Protein kinase C delta type (prkcdb), Danio rerio [A0A8M9QDJ7]

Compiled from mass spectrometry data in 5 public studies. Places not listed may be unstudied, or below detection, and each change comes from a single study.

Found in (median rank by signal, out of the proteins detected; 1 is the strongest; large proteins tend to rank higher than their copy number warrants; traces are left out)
- sperm: no. 1400 of 4700 (1 study)
- larva: no. 2100 of 6000 (1 study)
- larval trunk: no. 2500 of 5700 (1 study)
- PAC2 cells: no. 2800 of 6400 (1 study)
- atrium: no. 3100 of 5300 (1 study)